Compounds identified in supernatant of Cutibacterium acnes and Staphylococcus aureus coculture in BHI broth

Cutibacterium acnes strain KPA171202 and Staphylococcus aureus strain JE2, two bacteria common on human skin, were grown together anaerobically in brain heart infusion broth for several days. The cell-free supernatant was passed over XAD16, a resin that captures small hydrophobic molecules. The captured material was analysed by reversed-phase LC-MS/MS in positive ion mode, and compounds were named by matching fragment spectra to libraries.

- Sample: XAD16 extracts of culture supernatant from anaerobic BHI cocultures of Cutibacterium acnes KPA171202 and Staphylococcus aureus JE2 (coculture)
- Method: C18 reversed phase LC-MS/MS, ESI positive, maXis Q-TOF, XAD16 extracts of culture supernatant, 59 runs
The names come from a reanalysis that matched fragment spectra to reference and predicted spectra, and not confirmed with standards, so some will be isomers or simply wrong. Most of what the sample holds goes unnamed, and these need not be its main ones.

name	runs found in
1-Acetyl-beta-carboline	21/59
Indolelactic acid	21/59
Cyclo(Trp-Pro)	20/59
N-Lactoyl-phenylalanine	13/59
Phe-C6:0	3/59

Several of the matches are tryptophan-derived: indolelactic acid, the cyclic dipeptide cyclo(Trp-Pro) and 1-acetyl-beta-carboline. Rich broth made from animal tissue and peptone contains many amino-acid-derived compounds, so being detected does not prove that either bacterium made a compound.